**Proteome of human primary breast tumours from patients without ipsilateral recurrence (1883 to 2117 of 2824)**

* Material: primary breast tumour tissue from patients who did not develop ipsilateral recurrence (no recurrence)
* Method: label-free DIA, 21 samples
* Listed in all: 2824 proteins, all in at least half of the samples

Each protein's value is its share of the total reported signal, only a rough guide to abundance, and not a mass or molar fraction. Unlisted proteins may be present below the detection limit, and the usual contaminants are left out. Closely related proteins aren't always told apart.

1883. NTPCR Cancer-related nucleoside-triphosphatase [20 ppm]
1884. ARL1 ADP-ribosylation factor-like protein 1 [20 ppm]
1885. NSDHL Sterol-4-alpha-carboxylate 3-dehydrogenase, decarboxylating [20 ppm]
1886. SACM1L Phosphatidylinositol-3-phosphatase SAC1 [20 ppm]
1887. UFC1 Ubiquitin-fold modifier-conjugating enzyme 1 [20 ppm]
1888. SLC25A10 Mitochondrial dicarboxylate carrier [20 ppm]
1889. SNX6 Sorting nexin-6 [20 ppm]
1890. PPM1A Protein phosphatase 1A [20 ppm]
1891. DDX39A ATP-dependent RNA helicase DDX39A [20 ppm]
1892. ACOT7 Cytosolic acyl coenzyme A thioester hydrolase [20 ppm]
1893. SRSF10 Serine/arginine-rich splicing factor 10 [20 ppm]
1894. UBLCP1 Ubiquitin-like domain-containing CTD phosphatase 1 [20 ppm]
1895. AMPD2 AMP deaminase 2 [20 ppm]
1896. HMGB2 High mobility group protein B2 [19 ppm]
1897. CLINT1 Clathrin interactor 1 [19 ppm]
1898. CSNK1A1 Casein kinase I isoform alpha [19 ppm]
1899. PDS5A Sister chromatid cohesion protein PDS5 homolog A [19 ppm]
1900. TRPS1 Zinc finger transcription factor Trps1 [19 ppm]
1901. EML4 Echinoderm microtubule-associated protein-like 4 [19 ppm]
1902. HNRNPAB Heterogeneous nuclear ribonucleoprotein A/B [19 ppm]
1903. ARPC1A Actin-related protein 2/3 complex subunit 1A [19 ppm]
1904. OGT UDP-N-acetylglucosamine--peptide N-acetylglucosaminyltransferase 110 kDa subunit [19 ppm]
1905. SELENOM Selenoprotein M [19 ppm]
1906. IGFBP7 Insulin-like growth factor-binding protein 7 [19 ppm]
1907. SQSTM1 Sequestosome-1 [19 ppm]
1908. FEN1 Flap endonuclease 1 [19 ppm]
1909. CSTF3 Cleavage stimulation factor subunit 3 [19 ppm]
1910. KPNA2 Importin subunit alpha-1 [19 ppm]
1911. GLYR1 Cytokine-like nuclear factor N-PAC [19 ppm]
1912. PLBD1 Phospholipase B-like 1 [19 ppm]
1913. FLOT2 Flotillin-2 [19 ppm]
1914. DHRS1 Dehydrogenase/reductase SDR family member 1 [19 ppm]
1915. MRPL4 Large ribosomal subunit protein uL4m [19 ppm]
1916. PLTP Phospholipid transfer protein [19 ppm]
1917. ERO1A ERO1-like protein alpha [19 ppm]
1918. RPRD1B Regulation of nuclear pre-mRNA domain-containing protein 1B [19 ppm]
1919. CUL2 Cullin-2 [19 ppm]
1920. NDUFA10 NADH dehydrogenase [ubiquinone] 1 alpha subcomplex subunit 10, mitochondrial [19 ppm]
1921. CLIC2 Chloride intracellular channel protein 2 [19 ppm]
1922. PROCR Endothelial protein C receptor [19 ppm]
1923. ACAD8 Isobutyryl-CoA dehydrogenase, mitochondrial [19 ppm]
1924. CDC5L Cell division cycle 5-like protein [19 ppm]
1925. PREB Guanine nucleotide-exchange factor SEC12 [19 ppm]
1926. ITGAL Integrin alpha-L [19 ppm]
1927. ITGA7 Integrin alpha-7 [18 ppm]
1928. NADK2 NAD kinase 2, mitochondrial [18 ppm]
1929. LRRC40 Leucine-rich repeat-containing protein 40 [18 ppm]
1930. ARHGEF2 Rho guanine nucleotide exchange factor 2 [18 ppm]
1931. DNAJA1 DnaJ homolog subfamily A member 1 [18 ppm]
1932. SNF8 Vacuolar-sorting protein SNF8 [18 ppm]
1933. NPLOC4 Nuclear protein localization protein 4 homolog [18 ppm]
1934. KLC1 Kinesin light chain 1 [18 ppm]
1935. VPS4A Vacuolar protein sorting-associated protein 4A [18 ppm]
1936. CHMP4A Charged multivesicular body protein 4a [18 ppm]
1937. TXNDC12 Thioredoxin domain-containing protein 12 [18 ppm]
1938. IGHV3-49 Immunoglobulin heavy variable 3-49 [18 ppm]
1939. RANBP3 Ran-binding protein 3 [18 ppm]
1940. GATAD2B Transcriptional repressor p66-beta [18 ppm]
1941. KPNA3 Importin subunit alpha-4 [18 ppm]
1942. ARHGEF6 Rho guanine nucleotide exchange factor 6 [18 ppm]
1943. MPI Mannose-6-phosphate isomerase [18 ppm]
1944. MAP2K4 Dual specificity mitogen-activated protein kinase kinase 4 [18 ppm]
1945. PFDN6 Prefoldin subunit 6 [18 ppm]
1946. RHOA Transforming protein RhoA [18 ppm]
1947. CRTAP Cartilage-associated protein [18 ppm]
1948. NCBP1 Nuclear cap-binding protein subunit 1 [18 ppm]
1949. ANK1 Ankyrin-1 [18 ppm]
1950. RBBP4 Histone-binding protein RBBP4 [18 ppm]
1951. PRPSAP1 Phosphoribosyl pyrophosphate synthase-associated protein 1 [18 ppm]
1952. BCKDK Branched-chain alpha-ketoacid dehydrogenase kinase [18 ppm]
1953. FUT8 Alpha-(1,6)-fucosyltransferase [18 ppm]
1954. PPP2R5E Serine/threonine-protein phosphatase 2A 56 kDa regulatory subunit epsilon isoform [17 ppm]
1955. DYNC1I2 Cytoplasmic dynein 1 intermediate chain 2 [17 ppm]
1956. ENOPH1 Enolase-phosphatase E1 [17 ppm]
1957. ACAT2 Acetyl-CoA acetyltransferase, cytosolic [17 ppm]
1958. SELENOH Selenoprotein H [17 ppm]
1959. HTT Huntingtin [17 ppm]
1960. S100A14 Protein S100-A14 [17 ppm]
1961. CTPS2 CTP synthase 2 [17 ppm]
1962. INPP4B Inositol polyphosphate 4-phosphatase type II [17 ppm]
1963. REEP5 Receptor expression-enhancing protein 5 [17 ppm]
1964. NELFA Negative elongation factor A [17 ppm]
1965. SEPTIN10 Septin-10 [17 ppm]
1966. NT5E 5'-nucleotidase [17 ppm]
1967. UBR4 E3 ubiquitin-protein ligase UBR4 [17 ppm]
1968. LXN Latexin [17 ppm]
1969. U2AF2 Splicing factor U2AF 65 kDa subunit [17 ppm]
1970. HDHD3 Haloacid dehalogenase-like hydrolase domain-containing protein 3 [17 ppm]
1971. RAB1A Ras-related protein Rab-1A [17 ppm]
1972. SLC2A1 Solute carrier family 2, facilitated glucose transporter member 1 [17 ppm]
1973. ATAD3A ATPase family AAA domain-containing protein 3A [17 ppm]
1974. APOOL MICOS complex subunit MIC27 [17 ppm]
1975. ITPA Inosine triphosphate pyrophosphatase [17 ppm]
1976. NFKB2 Nuclear factor NF-kappa-B p100 subunit [17 ppm]
1977. MRPL41 Large ribosomal subunit protein mL41 [17 ppm]
1978. CHKB Choline/ethanolamine kinase [17 ppm]
1979. ITGA6 Integrin alpha-6 [17 ppm]
1980. PXN Paxillin [17 ppm]
1981. CPN2 Carboxypeptidase N subunit 2 [17 ppm]
1982. LOX Protein-lysine 6-oxidase [17 ppm]
1983. PTER N-acetyltaurine hydrolase [17 ppm]
1984. GALNT7 N-acetylgalactosaminyltransferase 7 [17 ppm]
1985. UBE4A Ubiquitin conjugation factor E4 A [17 ppm]
1986. MYEF2 Myelin expression factor 2 [17 ppm]
1987. SEL1L Protein sel-1 homolog 1 [16 ppm]
1988. IL16 Pro-interleukin-16 [16 ppm]
1989. ABHD5 1-acylglycerol-3-phosphate O-acyltransferase ABHD5 [16 ppm]
1990. NUTF2 Nuclear transport factor 2 [16 ppm]
1991. NDRG2 Protein NDRG2 [16 ppm]
1992. F11R Junctional adhesion molecule A [16 ppm]
1993. TIMM50 Mitochondrial import inner membrane translocase subunit TIM50 [16 ppm]
1994. ARL2 ADP-ribosylation factor-like protein 2 [16 ppm]
1995. DOCK7 Dedicator of cytokinesis protein 7 [16 ppm]
1996. EIPR1 EARP and GARP complex-interacting protein 1 [16 ppm]
1997. EIF4E Eukaryotic translation initiation factor 4E [16 ppm]
1998. LLGL2 LLGL scribble cell polarity complex component 2 [16 ppm]
1999. PITPNB Phosphatidylinositol transfer protein beta isoform [16 ppm]
2000. RAB25 Ras-related protein Rab-25 [16 ppm]
2001. LACTB Serine beta-lactamase-like protein LACTB, mitochondrial [16 ppm]
2002. PNPLA6 Patatin-like phospholipase domain-containing protein 6 [16 ppm]
2003. IRS2 Insulin receptor substrate 2 [16 ppm]
2004. PGM5 Phosphoglucomutase-like protein 5 [16 ppm]
2005. SF3A2 Splicing factor 3A subunit 2 [16 ppm]
2006. ASMTL Probable bifunctional dTTP/UTP pyrophosphatase/methyltransferase protein [16 ppm]
2007. SLC25A20 Mitochondrial carnitine/acylcarnitine carrier protein [16 ppm]
2008. CTBS Di-N-acetylchitobiase [16 ppm]
2009. ATP6V0A1 V-type proton ATPase 116 kDa subunit a 1 [16 ppm]
2010. THBS3 Thrombospondin-3 [16 ppm]
2011. KLKB1 Plasma kallikrein [16 ppm]
2012. RABEP2 Rab GTPase-binding effector protein 2 [16 ppm]
2013. CASK Peripheral plasma membrane protein CASK [16 ppm]
2014. LSS Lanosterol synthase [16 ppm]
2015. ALG2 Alpha-1,3/1,6-mannosyltransferase ALG2 [16 ppm]
2016. PARP14 Protein mono-ADP-ribosyltransferase PARP14 [16 ppm]
2017. MIEN1 Migration and invasion enhancer 1 [16 ppm]
2018. SNX4 Sorting nexin-4 [16 ppm]
2019. RHOT1 Mitochondrial Rho GTPase 1 [16 ppm]
2020. DPF2 Zinc finger protein ubi-d4 [16 ppm]
2021. ACP2 Lysosomal acid phosphatase [16 ppm]
2022. CKAP5 Cytoskeleton-associated protein 5 [16 ppm]
2023. MRI1 Methylthioribose-1-phosphate isomerase [16 ppm]
2024. ERMP1 Endoplasmic reticulum metallopeptidase 1 [16 ppm]
2025. PGM2L1 Glucose 1,6-bisphosphate synthase [16 ppm]
2026. ACACA Acetyl-CoA carboxylase 1 [15 ppm]
2027. SEC24B Protein transport protein Sec24B [15 ppm]
2028. DUSP3 Dual specificity protein phosphatase 3 [15 ppm]
2029. TRIM3 Tripartite motif-containing protein 3 [15 ppm]
2030. PFDN5 Prefoldin subunit 5 [15 ppm]
2031. MCTS1 Malignant T-cell-amplified sequence 1 [15 ppm]
2032. SGCD Delta-sarcoglycan [15 ppm]
2033. DNAJA3 DnaJ homolog subfamily A member 3, mitochondrial [15 ppm]
2034. CEND1 Cell cycle exit and neuronal differentiation protein 1 [15 ppm]
2035. MESD LRP chaperone MESD [15 ppm]
2036. NUCB2 Nucleobindin-2 [15 ppm]
2037. IFT27 Intraflagellar transport protein 27 homolog [15 ppm]
2038. IFIT5 Interferon-induced protein with tetratricopeptide repeats 5 [15 ppm]
2039. GNPDA2 Glucosamine-6-phosphate deaminase 2 [15 ppm]
2040. LRRFIP1 Leucine-rich repeat flightless-interacting protein 1 [15 ppm]
2041. TRAPPC4 Trafficking protein particle complex subunit 4 [15 ppm]
2042. UQCR10 Cytochrome b-c1 complex subunit 9 [15 ppm]
2043. P3H3 Prolyl 3-hydroxylase 3 [15 ppm]
2044. UQCRQ Cytochrome b-c1 complex subunit 8 [15 ppm]
2045. TTC38 Tetratricopeptide repeat protein 38 [15 ppm]
2046. PIP4K2C Phosphatidylinositol 5-phosphate 4-kinase type-2 gamma [15 ppm]
2047. BZW2 eIF5-mimic protein 1 [15 ppm]
2048. PPIC Peptidyl-prolyl cis-trans isomerase C [15 ppm]
2049. TNN Tenascin-N [15 ppm]
2050. DDX21 Nucleolar RNA helicase 2 [15 ppm]
2051. SMC3 Structural maintenance of chromosomes protein 3 [15 ppm]
2052. UBXN4 UBX domain-containing protein 4 [15 ppm]
2053. PADI2 Protein-arginine deiminase type-2 [15 ppm]
2054. COMMD9 COMM domain-containing protein 9 [15 ppm]
2055. BTF3L4 Transcription factor BTF3 homolog 4 [15 ppm]
2056. GATM Glycine amidinotransferase, mitochondrial [15 ppm]
2057. LCMT1 Leucine carboxyl methyltransferase 1 [14 ppm]
2058. LRPAP1 Alpha-2-macroglobulin receptor-associated protein [14 ppm]
2059. TBXAS1 Thromboxane-A synthase [14 ppm]
2060. TOMM34 Mitochondrial import receptor subunit TOM34 [14 ppm]
2061. RAP2B Ras-related protein Rap-2b [14 ppm]
2062. GHDC GH3 domain-containing protein [14 ppm]
2063. TRADD Tumor necrosis factor receptor type 1-associated DEATH domain protein [14 ppm]
2064. TRAPPC1 Trafficking protein particle complex subunit 1 [14 ppm]
2065. DAB2 Disabled homolog 2 [14 ppm]
2066. CPSF6 Cleavage and polyadenylation specificity factor subunit 6 [14 ppm]
2067. GAK Cyclin-G-associated kinase [14 ppm]
2068. TRNT1 CCA tRNA nucleotidyltransferase 1, mitochondrial [14 ppm]
2069. ENAH Protein enabled homolog [14 ppm]
2070. C7 Complement component C7 [14 ppm]
2071. UBE2Z Ubiquitin-conjugating enzyme E2 Z [14 ppm]
2072. EIF3H Eukaryotic translation initiation factor 3 subunit H [14 ppm]
2073. MPP1 55 kDa erythrocyte membrane protein [14 ppm]
2074. IGLV2-14 Immunoglobulin lambda variable 2-14 [14 ppm]
2075. TMTC3 Protein O-mannosyl-transferase TMTC3 [14 ppm]
2076. SHC1 SHC-transforming protein 1 [14 ppm]
2077. RPL10 Large ribosomal subunit protein uL16 [14 ppm]
2078. MRPL38 Large ribosomal subunit protein mL38 [14 ppm]
2079. CUL1 Cullin-1 [14 ppm]
2080. MLF2 Myeloid leukemia factor 2 [14 ppm]
2081. ICAM1 Intercellular adhesion molecule 1 [14 ppm]
2082. RAB27B Ras-related protein Rab-27B [14 ppm]
2083. IGBP1 Immunoglobulin-binding protein 1 [14 ppm]
2084. PPP1R8 Nuclear inhibitor of protein phosphatase 1 [14 ppm]
2085. JPT1 Jupiter microtubule associated homolog 1 [14 ppm]
2086. NELFB Negative elongation factor B [14 ppm]
2087. BAIAP2 BAR/IMD domain-containing adapter protein 2 [14 ppm]
2088. TAB1 TGF-beta-activated kinase 1 and MAP3K7-binding protein 1 [14 ppm]
2089. TPBG Trophoblast glycoprotein [14 ppm]
2090. NCOA5 Nuclear receptor coactivator 5 [14 ppm]
2091. RBM4 RNA-binding protein 4 [14 ppm]
2092. NUBP2 Cytosolic Fe-S cluster assembly factor NUBP2 [14 ppm]
2093. POLR2H DNA-directed RNA polymerases I, II, and III subunit RPABC3 [13 ppm]
2094. FLYWCH2 FLYWCH family member 2 [13 ppm]
2095. TMED1 Transmembrane emp24 domain-containing protein 1 [13 ppm]
2096. POFUT1 GDP-fucose protein O-fucosyltransferase 1 [13 ppm]
2097. BPHL Serine hydrolase BPHL [13 ppm]
2098. SELENOF Selenoprotein F [13 ppm]
2099. GGA2 ADP-ribosylation factor-binding protein GGA2 [13 ppm]
2100. CAP2 Adenylyl cyclase-associated protein 2 [13 ppm]
2101. HYI Putative hydroxypyruvate isomerase [13 ppm]
2102. CNRIP1 CB1 cannabinoid receptor-interacting protein 1 [13 ppm]
2103. TRIM47 E3 ubiquitin-protein ligase TRIM47 [13 ppm]
2104. NUDT4 Diphosphoinositol polyphosphate phosphohydrolase 2 [13 ppm]
2105. PMPCB Mitochondrial-processing peptidase subunit beta [13 ppm]
2106. FXR1 RNA-binding protein FXR1 [13 ppm]
2107. HM13 Signal peptide peptidase [13 ppm]
2108. COG1 Conserved oligomeric Golgi complex subunit 1 [13 ppm]
2109. GOLGA3 Golgin subfamily A member 3 [13 ppm]
2110. SLC1A4 Neutral amino acid transporter A [13 ppm]
2111. TFRC Transferrin receptor protein 1 [13 ppm]
2112. MBD2 Methyl-CpG-binding domain protein 2 [13 ppm]
2113. SPCS3 Signal peptidase complex subunit 3 [13 ppm]
2114. ITGA1 Integrin alpha-1 [13 ppm]
2115. TBCD Tubulin-specific chaperone D [13 ppm]
2116. GIT1 ARF GTPase-activating protein GIT1 [13 ppm]
2117. GON7 EKC/KEOPS complex subunit GON7 [13 ppm]